**RCN1 Uncharacterized protein, Gallus gallus [E1BXF4]**

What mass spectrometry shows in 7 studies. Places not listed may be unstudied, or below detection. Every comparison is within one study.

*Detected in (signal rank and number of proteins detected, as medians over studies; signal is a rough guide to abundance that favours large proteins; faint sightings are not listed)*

- embryonic fibroblasts [#310 of 2300 (1 study)]
- chondrogenic micromass culture [#1100 of 5900 (1 study)]
- liver [#1900 of 5300 (1 study)]
- brain [#2400 of 6300 (1 study)]
- DT40 cells [#2700 of 6100 (1 study)]
- midbrain [#3500 of 5800 (1 study)]

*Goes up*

- chondrogenic micromass cultures from chicken embryonic limb bud chondroprogenitor cells | day 15 vs day 1 of chondrogenic culture | 2.4x (n=3)

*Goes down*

- chondrogenic micromass cultures from chicken embryonic limb bud chondroprogenitor cells | day 6 vs day 1 of chondrogenic culture | 1.7x (n=3)

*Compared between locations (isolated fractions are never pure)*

- Gallus gallus embryo cells | migrasomes (collagen) vs cell body | 3.6x higher (n=3)
- Gallus gallus embryo cells | migrasomes (trypsin) vs cell body | 2.7x higher (n=2)